ABC transporter substrate-binding protein (dppA), Yersinia pestis

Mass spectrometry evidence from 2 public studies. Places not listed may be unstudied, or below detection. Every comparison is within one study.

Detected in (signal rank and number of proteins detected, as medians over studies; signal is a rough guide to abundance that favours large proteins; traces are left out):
- flea proventriculus (Yersinia pestis with Xenopsylla cheopis); #610 of 1300 (1 study)

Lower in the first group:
- Yersinia pestis KIM10+ grown in LB broth at 21 °C to mid-exponential phase; hdfR deletion vs wild type, grown at 21 °C: 1.9-fold (n=5)
- Yersinia pestis KIM10+ grown in LB broth at 37 °C to mid-exponential phase; hdfR deletion vs wild type, grown at 37 °C: 1.8-fold (n=5)